# mrpl28 Large ribosomal subunit protein bL28m in Danio rerio

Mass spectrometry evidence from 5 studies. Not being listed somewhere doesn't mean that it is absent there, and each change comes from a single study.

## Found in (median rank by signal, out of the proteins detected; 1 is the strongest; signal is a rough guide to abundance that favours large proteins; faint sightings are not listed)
- ventricle	no. 2200 of 5000 (1 study)
- atrium	no. 2700 of 5300 (1 study)
- liver	no. 3000 of 5200 (1 study)
- larval trunk	no. 3200 of 5700 (1 study)
- PAC2 cells	no. 3900 of 6400 (1 study)
- larva	no. 4100 of 6000 (1 study)

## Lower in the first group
- day 28 (late stationary phase) vs day 4 (early exponential phase), in zebrafish PAC2 embryonic cell line cultured cells: 2.3× (n=3)
- day 18 (early stationary phase) vs day 7 (mid-exponential phase), in zebrafish PAC2 embryonic cell line cultured cells: 2.3× (n=3)